RAC2 Rac family small GTPase 2 in Canis lupus

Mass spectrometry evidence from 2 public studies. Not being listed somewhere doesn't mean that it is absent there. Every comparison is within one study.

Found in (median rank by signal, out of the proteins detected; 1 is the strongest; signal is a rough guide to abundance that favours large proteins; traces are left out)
* endothelial colony-forming cells; rank 730 of 7200 (1 study)

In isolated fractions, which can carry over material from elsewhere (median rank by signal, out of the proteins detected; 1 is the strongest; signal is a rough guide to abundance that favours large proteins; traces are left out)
* duodenum, mucus; rank 650 of 3300 (1 study)
* proximal colon, mucus; rank 740 of 3200 (1 study)
* jejunum, mucus; rank 800 of 3500 (1 study)
* cecum, mucus; rank 800 of 2700 (1 study)
* distal colon, mucus; rank 960 of 3600 (1 study)